== tmco1 (Calcium load-activated calcium channel) in Danio rerio ==

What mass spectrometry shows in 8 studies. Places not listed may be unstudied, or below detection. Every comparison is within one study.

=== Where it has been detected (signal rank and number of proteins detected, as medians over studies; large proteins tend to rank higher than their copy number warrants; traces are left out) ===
  liver: #910 of 5200 (1 study)
  larval trunk: #1900 of 5700 (1 study)
  endothelial cells: #1100 of 2000 (1 study)
  embryo: #2000 of 5700 (2 studies, 1600 to 2400)
  PAC2 cells: #2300 of 6400 (1 study)
  larva: #2400 of 6000 (1 study)
  atrium: #3600 of 5300 (1 study)